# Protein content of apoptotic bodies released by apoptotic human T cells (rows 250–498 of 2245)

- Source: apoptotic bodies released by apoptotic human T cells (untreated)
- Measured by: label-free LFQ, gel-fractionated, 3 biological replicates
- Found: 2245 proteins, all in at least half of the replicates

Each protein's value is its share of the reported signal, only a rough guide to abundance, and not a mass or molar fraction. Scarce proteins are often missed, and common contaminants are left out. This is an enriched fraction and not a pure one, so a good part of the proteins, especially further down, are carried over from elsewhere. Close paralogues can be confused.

rank,gene name,name,amount (%),seen in,annotated in
250,ESD,S-formylglutathione hydrolase,0.077,3/3,cytoplasm and cytoplasmic vesicle
251,RPL10,Large ribosomal subunit protein uL16,0.077,3/3,cytoplasm
252,CS,"Citrate synthase, mitochondrial",0.077,3/3,mitochondrion
253,CD47,Leukocyte surface antigen CD47,0.077,3/3,cell membrane
254,PSMA7,Proteasome subunit alpha type-7,0.076,3/3,cytoplasm and nucleus
255,RPL27A,Large ribosomal subunit protein uL15,0.076,3/3,cytoplasm
256,SPTBN1,"Spectrin beta chain, non-erythrocytic 1",0.076,3/3,cytoplasm and cytoskeleton
257,PGD,"6-phosphogluconate dehydrogenase, decarboxylating",0.076,3/3,cytoplasm
258,H2AZ2/H2AZ1,Histone H2A.V,0.076,3/3,nucleus and chromosome
259,P4HB,Protein disulfide-isomerase,0.076,3/3,endoplasmic reticulum and melanosome
260,ANP32A,Acidic leucine-rich nuclear phosphoprotein 32 family member A,0.075,3/3,nucleus and cytoplasm
261,GLO1,Lactoylglutathione lyase,0.075,3/3,
262,ATP5PD,"ATP synthase peripheral stalk subunit d, mitochondrial",0.074,3/3,mitochondrion
263,DUT,"Deoxyuridine 5'-triphosphate nucleotidohydrolase, mitochondrial",0.074,3/3,nucleus and mitochondrion
264,KHSRP,Far upstream element-binding protein 2,0.074,3/3,nucleus and cytoplasm
265,RPLP1,Large ribosomal subunit protein P1,0.073,3/3,
266,NAP1L1,Nucleosome assembly protein 1-like 1,0.073,3/3,nucleus and melanosome
267,ACAT2,"Acetyl-CoA acetyltransferase, cytosolic",0.073,3/3,cytoplasm and cytosol
268,CAND1,Cullin-associated NEDD8-dissociated protein 1,0.073,3/3,cytoplasm and nucleus
269,UBE2I,SUMO-conjugating enzyme UBC9,0.073,3/3,nucleus and cytoplasm
270,CCT7,T-complex protein 1 subunit eta,0.072,3/3,cytoplasm
271,EIF3M,Eukaryotic translation initiation factor 3 subunit M,0.072,3/3,cytoplasm
272,PSMB7,Proteasome subunit beta type-7,0.072,3/3,cytoplasm and nucleus
273,CAPZB,F-actin-capping protein subunit beta,0.071,3/3,cytoplasm and cytoskeleton
274,PSMB3,Proteasome subunit beta type-3,0.071,3/3,cytoplasm and nucleus
275,ANXA6,Annexin A6,0.071,3/3,cytoplasm and melanosome
276,HPRT1,Hypoxanthine-guanine phosphoribosyltransferase,0.071,3/3,cytoplasm
277,SF3A3,Splicing factor 3A subunit 3,0.07,3/3,nucleus
278,TFRC,Transferrin receptor protein 1,0.07,3/3,cell membrane and melanosome
279,HNRNPAB,Heterogeneous nuclear ribonucleoprotein A/B,0.069,3/3,nucleus and cytoplasm
280,ACLY,ATP-citrate synthase,0.069,3/3,cytoplasm and cytosol
281,PPIB,Peptidyl-prolyl cis-trans isomerase B,0.069,3/3,virion and endoplasmic reticulum
282,CYB5B,Cytochrome b5 type B,0.069,3/3,mitochondrion
283,LMNB1,Lamin-B1,0.069,3/3,nucleus
284,FAU,Ubiquitin-like FUBI-ribosomal protein eS30 fusion protein,0.068,3/3,cytoplasm and nucleus
285,RAB5C,Ras-related protein Rab-5C,0.068,3/3,cell membrane and early endosome membrane
286,RHOG,Rho-related GTP-binding protein RhoG,0.068,3/3,cell membrane
287,PNP,Purine nucleoside phosphorylase,0.068,3/3,cytoplasm
288,CMPK1,UMP-CMP kinase,0.068,3/3,nucleus and cytoplasm
289,B2M,Beta-2-microglobulin,0.068,3/3,secreted and cell surface
290,FKBP4,Peptidyl-prolyl cis-trans isomerase FKBP4,0.068,3/3,cytoplasm and cytosol
291,APRT,Adenine phosphoribosyltransferase,0.067,3/3,cytoplasm
292,CBFB,Core-binding factor subunit beta,0.067,3/3,nucleus
293,ALYREF,THO complex subunit 4,0.067,3/3,nucleus and cytoplasm
294,RPL13,Large ribosomal subunit protein eL13,0.067,3/3,cytoplasm
295,PHB1,Prohibitin 1,0.067,3/3,mitochondrion and nucleus
296,CAPG,Macrophage-capping protein,0.067,3/3,nucleus and cytoplasm
297,PSAT1,Phosphoserine aminotransferase,0.066,3/3,
298,HLA-A,"HLA class I histocompatibility antigen, A alpha chain",0.066,3/3,cell membrane and endoplasmic reticulum
299,RPS28,Small ribosomal subunit protein eS28,0.066,3/3,cytoplasm and cytosol
300,IPO5,Importin-5,0.066,3/3,cytoplasm and nucleus
301,ANP32B,Acidic leucine-rich nuclear phosphoprotein 32 family member B,0.065,3/3,nucleus and cytoplasm
302,SEPTIN9,Septin-9,0.065,3/3,cytoplasm and cytoskeleton
303,SEPTIN6,Septin-6,0.065,3/3,cytoplasm and cytoskeleton
304,TRAP1,"Heat shock protein 75 kDa, mitochondrial",0.065,3/3,mitochondrion
305,RPL21,Large ribosomal subunit protein eL21,0.065,3/3,cytoplasm and cytosol
306,RAB7A,Ras-related protein Rab-7a,0.065,3/3,cytoplasmic vesicle and phagosome membrane
307,ARPC4,Actin-related protein 2/3 complex subunit 4,0.065,3/3,cytoplasm and cytoskeleton
308,SET/SETSIP,Protein SET,0.064,3/3,cytoplasm and cytosol
309,HNRNPU,Heterogeneous nuclear ribonucleoprotein U,0.063,3/3,nucleus and chromosome
310,PTPRCAP,Protein tyrosine phosphatase receptor type C-associated protein,0.063,3/3,membrane
311,PCBP1,Poly(rC)-binding protein 1,0.063,3/3,nucleus and cytoplasm
312,PRDX6,Peroxiredoxin-6,0.063,3/3,cytoplasm and lysosome
313,ATP5ME,"ATP synthase F(0) complex subunit e, mitochondrial",0.063,3/3,mitochondrion
314,PSMB1,Proteasome subunit beta type-1,0.063,3/3,cytoplasm and nucleus
315,MBNL1/MBNL2,Muscleblind-like protein 1,0.062,3/3,nucleus and cytoplasm
316,YWHAH,14-3-3 protein eta,0.061,3/3,
317,FDPS,Farnesyl pyrophosphate synthase,0.061,3/3,cytoplasm
318,ATIC,Bifunctional purine biosynthesis protein ATIC,0.061,3/3,cytoplasm and cytosol
319,AIFM1,"Apoptosis-inducing factor 1, mitochondrial",0.061,3/3,mitochondrion and cytoplasm
320,CD99,CD99 antigen,0.061,3/3,membrane
321,ARPC3,Actin-related protein 2/3 complex subunit 3,0.06,3/3,cytoplasm and cytoskeleton
322,PHGDH,D-3-phosphoglycerate dehydrogenase,0.06,3/3,
323,MTPN,Myotrophin,0.06,3/3,cytoplasm and nucleus
324,MT-CO2,Cytochrome c oxidase subunit 2,0.06,3/3,mitochondrion
325,CORO1C,Coronin-1C,0.06,3/3,cell membrane and cell projection
326,MDH1,"Malate dehydrogenase, cytoplasmic",0.06,3/3,cytoplasm and cytosol
327,RPL13A,Large ribosomal subunit protein uL13,0.06,3/3,cytoplasm
328,EBP,"3-beta-hydroxysteroid-Delta(8),Delta(7)-isomerase",0.059,3/3,endoplasmic reticulum and nucleus
329,SHMT2,"Serine hydroxymethyltransferase, mitochondrial",0.059,3/3,mitochondrion and cytoplasm
330,SNRPG/SNRPGP15,Small nuclear ribonucleoprotein G,0.059,3/3,cytoplasm and cytosol
331,RPS24,Small ribosomal subunit protein eS24,0.059,3/3,cytoplasm and nucleus
332,PFKL,"ATP-dependent 6-phosphofructokinase, liver type",0.059,3/3,cytoplasm
333,NPM1,Nucleophosmin,0.059,3/3,nucleus and nucleolus
334,TOMM22,Mitochondrial import receptor subunit TOM22 homolog,0.058,3/3,mitochondrion
335,RALA,Ras-related protein Ral-A,0.058,3/3,cell membrane and cleavage furrow
336,OXCT1,"Succinyl-CoA:3-ketoacid coenzyme A transferase 1, mitochondrial",0.058,3/3,mitochondrion
337,LAMP2,Lysosome-associated membrane glycoprotein 2,0.058,3/3,lysosome and endosome membrane
338,SEPTIN2,Septin-2,0.058,3/3,cytoplasm and cytoskeleton
339,MOB1B,MOB kinase activator 1B,0.058,3/3,cytoplasm and nucleus
340,SEPTIN7,Septin-7,0.058,3/3,cytoplasm and chromosome
341,RPL17,Large ribosomal subunit protein uL22,0.058,3/3,cytoplasm
342,BCAP31,B-cell receptor-associated protein 31,0.057,3/3,endoplasmic reticulum
343,DNAJB1,DnaJ homolog subfamily B member 1,0.057,3/3,cytoplasm and nucleus
344,PTGES3,Prostaglandin E synthase 3,0.057,3/3,cytoplasm
345,BSG,Basigin,0.057,3/3,melanosome and cell membrane
346,CAP1,Adenylyl cyclase-associated protein 1,0.057,3/3,cell membrane
347,ABRACL,Costars family protein ABRACL,0.057,3/3,
348,GLOD4,Glyoxalase domain-containing protein 4,0.057,3/3,mitochondrion
349,DNAJA1,DnaJ homolog subfamily A member 1,0.057,3/3,membrane and cytoplasm
350,ABCE1,ATP-binding cassette sub-family E member 1,0.056,3/3,cytoplasm and mitochondrion
351,STRAP,Serine-threonine kinase receptor-associated protein,0.056,3/3,cytoplasm and nucleus
352,SEC22B,Vesicle-trafficking protein SEC22b,0.056,3/3,endoplasmic reticulum and Golgi
353,RPS21,Small ribosomal subunit protein eS21,0.056,3/3,cytoplasm and cytosol
354,COX6C,Cytochrome c oxidase subunit 6C,0.056,3/3,mitochondrion
355,PTMA,Prothymosin alpha,0.055,3/3,nucleus
356,EIF1AX,"Eukaryotic translation initiation factor 1A, X-chromosomal",0.055,3/3,cytoplasm
357,H1-5,Histone H1.5,0.055,3/3,nucleus and chromosome
358,PSMB5,Proteasome subunit beta type-5,0.055,3/3,cytoplasm and nucleus
359,RPL30,Large ribosomal subunit protein eL30,0.055,3/3,cytoplasm
360,ATP5F1D,"ATP synthase F(1) complex subunit delta, mitochondrial",0.055,3/3,mitochondrion
361,VBP1,Prefoldin subunit 3,0.055,3/3,cytoplasm and nucleus
362,IDH2,"Isocitrate dehydrogenase [NADP], mitochondrial",0.055,3/3,mitochondrion
363,RHOC,Rho-related GTP-binding protein RhoC,0.054,3/3,cell membrane and cleavage furrow
364,PPA1,Inorganic pyrophosphatase,0.054,3/3,cytoplasm
365,RBMX,"RNA-binding motif protein, X chromosome",0.054,3/3,nucleus
366,SNRPD3,Small nuclear ribonucleoprotein Sm D3,0.054,3/3,cytoplasm and cytosol
367,KARS1,Lysine--tRNA ligase,0.054,3/3,cytoplasm and cytosol
368,RPL18A,Large ribosomal subunit protein eL20,0.053,3/3,cytoplasm
369,RBM8A,RNA-binding protein 8A,0.053,3/3,nucleus and cytoplasm
370,HNRNPH3,Heterogeneous nuclear ribonucleoprotein H3,0.053,3/3,nucleus
371,SH3BGRL3,SH3 domain-binding glutamic acid-rich-like protein 3,0.052,3/3,cytoplasm and cytosol
372,IMMT,MICOS complex subunit MIC60,0.052,3/3,mitochondrion
373,ACAP1,"Arf-GAP with coiled-coil, ANK repeat and PH domain-containing protein 1",0.052,3/3,recycling endosome membrane
374,NAP1L4,Nucleosome assembly protein 1-like 4,0.051,3/3,nucleus and cytoplasm
375,ATP1A1,Sodium/potassium-transporting ATPase subunit alpha-1,0.051,3/3,cell membrane and basolateral cell membrane
376,RPLP2,Large ribosomal subunit protein P2,0.051,3/3,
377,ARPC5,Actin-related protein 2/3 complex subunit 5,0.051,3/3,cytoplasm and cytoskeleton
378,EIF3B,Eukaryotic translation initiation factor 3 subunit B,0.051,3/3,cytoplasm and stress granule
379,PDIA4,Protein disulfide-isomerase A4,0.05,3/3,endoplasmic reticulum and melanosome
380,CSDE1,Cold shock domain-containing protein E1,0.05,3/3,cytoplasm and stress granule
381,RPL34,Large ribosomal subunit protein eL34,0.05,3/3,cytoplasm and cytosol
382,RAC1,Ras-related C3 botulinum toxin substrate 1,0.05,3/3,cell membrane and melanosome
383,DLD,"Dihydrolipoyl dehydrogenase, mitochondrial",0.05,3/3,mitochondrion and nucleus
384,TALDO1,Transaldolase,0.05,3/3,nucleus and cytoplasm
385,VAPA,Vesicle-associated membrane protein-associated protein A,0.049,3/3,endoplasmic reticulum and cell membrane
386,CNN2,Calponin-2,0.049,3/3,
387,SLC16A1,Monocarboxylate transporter 1,0.049,3/3,cell membrane and basolateral cell membrane
388,DYNC1H1,Cytoplasmic dynein 1 heavy chain 1,0.049,3/3,cytoplasm and cytoskeleton
389,TPD52,Tumor protein D52,0.049,3/3,
390,IARS1,"Isoleucine--tRNA ligase, cytoplasmic",0.049,3/3,cytoplasm and cytosol
391,NHERF1,Na(+)/H(+) exchange regulatory cofactor NHE-RF1,0.049,3/3,cytoplasm and apical cell membrane
392,GMFG,Glia maturation factor gamma,0.049,3/3,
393,PRDX5,"Peroxiredoxin-5, mitochondrial",0.049,3/3,mitochondrion and cytoplasm
394,RTN4,Reticulon-4,0.049,3/3,endoplasmic reticulum and cell membrane
395,TUBB2A/TUBB2B,Tubulin beta-2A chain,0.048,3/3,cytoplasm and cytoskeleton
396,ST13/ST13P5/ST13P4,Hsc70-interacting protein,0.048,3/3,cytoplasm
397,ACTR1A,Alpha-centractin,0.048,3/3,cytoplasm and cytoskeleton
398,SND1,Staphylococcal nuclease domain-containing protein 1,0.048,3/3,cytoplasm and nucleus
399,CDC37,Hsp90 co-chaperone Cdc37,0.048,3/3,cytoplasm
400,FKBP3,Peptidyl-prolyl cis-trans isomerase FKBP3,0.048,3/3,nucleus
401,CDK1,Cyclin-dependent kinase 1,0.048,3/3,nucleus and cytoplasm
402,PDCD5,Programmed cell death protein 5,0.048,3/3,
403,UBE2V2,Ubiquitin-conjugating enzyme E2 variant 2,0.048,3/3,
404,USP14,Ubiquitin carboxyl-terminal hydrolase 14,0.048,3/3,cytoplasm and cell membrane
405,ATP1B3,Sodium/potassium-transporting ATPase subunit beta-3,0.048,3/3,apical cell membrane and basolateral cell membrane
406,SNRPD1,Small nuclear ribonucleoprotein Sm D1,0.047,3/3,cytoplasm and cytosol
407,PRPS1,Ribose-phosphate pyrophosphokinase 1,0.047,3/3,
408,EIF3I,Eukaryotic translation initiation factor 3 subunit I,0.047,3/3,cytoplasm
409,ALDOC,Fructose-bisphosphate aldolase C,0.047,3/3,
410,TMED9,Transmembrane emp24 domain-containing protein 9,0.047,3/3,endoplasmic reticulum and Golgi
411,RPL38,Large ribosomal subunit protein eL38,0.047,3/3,cytoplasm
412,RPS29,Small ribosomal subunit protein uS14,0.047,2/3,cytoplasm and cytosol
413,CYRIB,CYFIP-related Rac1 interactor B,0.047,3/3,membrane and mitochondrion
414,RPL4,Large ribosomal subunit protein uL4,0.047,3/3,cytoplasm
415,AHSA1,Activator of 90 kDa heat shock protein ATPase homolog 1,0.047,3/3,cytoplasm and cytosol
416,ATP5F1C,"ATP synthase F(1) complex subunit gamma, mitochondrial",0.046,3/3,mitochondrion
417,RPL36,Large ribosomal subunit protein eL36,0.046,3/3,cytoplasm and cytosol
418,EPRS1,Bifunctional glutamate/proline--tRNA ligase,0.046,3/3,cytoplasm and cytosol
419,UQCRFS1/UQCRFS1P1,"Cytochrome b-c1 complex subunit Rieske, mitochondrial",0.046,3/3,mitochondrion
420,PSMD13,26S proteasome non-ATPase regulatory subunit 13,0.046,3/3,
421,DBNL,Drebrin-like protein,0.046,3/3,cytoplasm and cytoskeleton
422,GARS1,Glycine--tRNA ligase,0.046,3/3,cytoplasm and cell projection
423,NAXE,NAD(P)H-hydrate epimerase,0.046,3/3,mitochondrion and secreted
424,ACTR3,Actin-related protein 3,0.045,3/3,cytoplasm and cytoskeleton
425,NAA50,N-alpha-acetyltransferase 50,0.045,3/3,cytoplasm and nucleus
426,PPP2CA,Serine/threonine-protein phosphatase 2A catalytic subunit alpha isoform,0.045,3/3,cytoplasm and nucleus
427,TARS1,"Threonine--tRNA ligase 1, cytoplasmic",0.044,3/3,cytoplasm
428,CSTB,Cystatin-B,0.044,3/3,cytoplasm and nucleus
429,SSR4,Translocon-associated protein subunit delta,0.044,3/3,endoplasmic reticulum
430,GNAQ,Guanine nucleotide-binding protein G(q) subunit alpha,0.044,3/3,cell membrane and Golgi
431,TXNDC17,Thioredoxin domain-containing protein 17,0.044,3/3,cytoplasm
432,AHCY,Adenosylhomocysteinase,0.044,3/3,cytoplasm and melanosome
433,IQGAP1,Ras GTPase-activating-like protein IQGAP1,0.044,3/3,cell membrane and nucleus
434,ITGB1,Integrin beta-1,0.044,3/3,cell membrane and cell projection
435,ACP1,Low molecular weight phosphotyrosine protein phosphatase,0.044,3/3,cytoplasm
436,PFDN2,Prefoldin subunit 2,0.044,3/3,nucleus and cytoplasm
437,PLP2,Proteolipid protein 2,0.044,3/3,membrane
438,PDCD6IP,Programmed cell death 6-interacting protein,0.044,3/3,cytoplasm and cytosol
439,BLMH,Bleomycin hydrolase,0.044,3/3,cytoplasm and cytoplasmic granule
440,NAA10,N-alpha-acetyltransferase 10,0.043,3/3,cytoplasm and nucleus
441,MOSPD2,Motile sperm domain-containing protein 2,0.043,2/3,endoplasmic reticulum
442,ENO2,Gamma-enolase,0.043,3/3,cytoplasm and cell membrane
443,CSRP1,Cysteine and glycine-rich protein 1,0.043,3/3,nucleus
444,PCMT1,Protein-L-isoaspartate(D-aspartate) O-methyltransferase,0.043,3/3,cytoplasm and cytosol
445,NASP,Nuclear autoantigenic sperm protein,0.043,3/3,cytoplasm and nucleus
446,SORD,Sorbitol dehydrogenase,0.043,3/3,mitochondrion and cell projection
447,MAPRE2,Microtubule-associated protein RP/EB family member 2,0.042,3/3,cytoplasm and cytoskeleton
448,TYMS,Thymidylate synthase,0.042,3/3,nucleus and cytoplasm
449,SLC7A5,Large neutral amino acids transporter small subunit 1,0.042,3/3,apical cell membrane and cell membrane
450,DYNLL1,"Dynein light chain 1, cytoplasmic",0.042,3/3,cytoplasm and cytoskeleton
451,RPL14,Large ribosomal subunit protein eL14,0.042,3/3,cytoplasm
452,RPL24,Large ribosomal subunit protein eL24,0.042,3/3,cytoplasm
453,UQCRC1,"Cytochrome b-c1 complex subunit 1, mitochondrial",0.042,3/3,mitochondrion
454,PFKP,"ATP-dependent 6-phosphofructokinase, platelet type",0.041,3/3,cytoplasm
455,HOOK3,Protein Hook homolog 3,0.041,2/3,cytoplasm and cytoskeleton
456,SUB1,Activated RNA polymerase II transcriptional coactivator p15,0.041,3/3,nucleus
457,STOML2,"Stomatin-like protein 2, mitochondrial",0.041,3/3,cell membrane and mitochondrion
458,CALM3/CALM2/CALM1,Calmodulin-3,0.041,3/3,cytoplasm and cytoskeleton
459,ACTR2,Actin-related protein 2,0.041,3/3,cytoplasm and cytoskeleton
460,EIF3E,Eukaryotic translation initiation factor 3 subunit E,0.041,3/3,cytoplasm and nucleus
461,HYOU1,Hypoxia up-regulated protein 1,0.041,3/3,endoplasmic reticulum
462,ELOC,Elongin-C,0.041,3/3,nucleus
463,RPL32,Large ribosomal subunit protein eL32,0.04,3/3,cytoplasm
464,PFDN1,Prefoldin subunit 1,0.04,3/3,
465,SEC61B,Protein transport protein Sec61 subunit beta,0.04,3/3,endoplasmic reticulum
466,PABPC1/PABPC3,Polyadenylate-binding protein 1,0.04,3/3,cytoplasm and stress granule
467,EIF3F,Eukaryotic translation initiation factor 3 subunit F,0.04,3/3,cytoplasm
468,DDX5,Probable ATP-dependent RNA helicase DDX5,0.04,3/3,nucleus and nucleolus
469,GNAS,Guanine nucleotide-binding protein G(s) subunit alpha isoforms short,0.04,3/3,cell membrane
470,SNAP23,Synaptosomal-associated protein 23,0.04,3/3,cell membrane and synapse
471,HSPH1,Heat shock protein 105 kDa,0.04,3/3,cytoplasm
472,EIF4B,Eukaryotic translation initiation factor 4B,0.039,3/3,
473,GRPEL1,"GrpE protein homolog 1, mitochondrial",0.039,3/3,mitochondrion
474,HNRNPM,Heterogeneous nuclear ribonucleoprotein M,0.039,3/3,nucleus and nucleolus
475,HNRNPR,Heterogeneous nuclear ribonucleoprotein R,0.039,3/3,nucleus and microsome
476,PAFAH1B2,Platelet-activating factor acetylhydrolase IB subunit alpha2,0.039,3/3,cytoplasm
477,LAMP1,Lysosome-associated membrane glycoprotein 1,0.039,3/3,lysosome and endosome membrane
478,NRAS,GTPase NRas,0.039,3/3,cell membrane and Golgi
479,RBBP4,Histone-binding protein RBBP4,0.039,3/3,nucleus and chromosome
480,NIPSNAP3A,Protein NipSnap homolog 3A,0.039,3/3,cytoplasm and cytosol
481,DNAJC7,DnaJ homolog subfamily C member 7,0.039,3/3,cytoplasm and nucleus
482,HLA-B,"HLA class I histocompatibility antigen, B alpha chain",0.039,3/3,cell membrane and endoplasmic reticulum
483,YTHDF2,YTH domain-containing family protein 2,0.039,3/3,cytoplasm and cytosol
484,ERH,Enhancer of rudimentary homolog,0.039,3/3,nucleus
485,MAP4,Microtubule-associated protein 4,0.038,3/3,cytoplasm and cytoskeleton
486,EIF3K,Eukaryotic translation initiation factor 3 subunit K,0.038,3/3,nucleus and cytoplasm
487,PSMD2,26S proteasome non-ATPase regulatory subunit 2,0.038,3/3,
488,GANAB,Neutral alpha-glucosidase AB,0.038,3/3,endoplasmic reticulum and Golgi
489,PSMD7,26S proteasome non-ATPase regulatory subunit 7,0.038,3/3,
490,MARCKSL1,MARCKS-related protein,0.038,3/3,cytoplasm and cytoskeleton
491,RPN1,Dolichyl-diphosphooligosaccharide--protein glycosyltransferase subunit 1,0.038,3/3,endoplasmic reticulum and melanosome
492,SKP1,S-phase kinase-associated protein 1,0.038,3/3,
493,EIF3L,Eukaryotic translation initiation factor 3 subunit L,0.038,3/3,cytoplasm
494,MYL12A/MYL12B/MYL9,Myosin regulatory light chain 12A,0.038,3/3,
495,RPL36A,Large ribosomal subunit protein eL42,0.038,3/3,cytoplasm
496,EPB41L2,Band 4.1-like protein 2,0.038,3/3,cytoplasm and cytoskeleton
497,EIF4G1,Eukaryotic translation initiation factor 4 gamma 1,0.037,3/3,cytoplasm and nucleus
498,ACOT7,Cytosolic acyl coenzyme A thioester hydrolase,0.037,3/3,cytoplasm and cytosol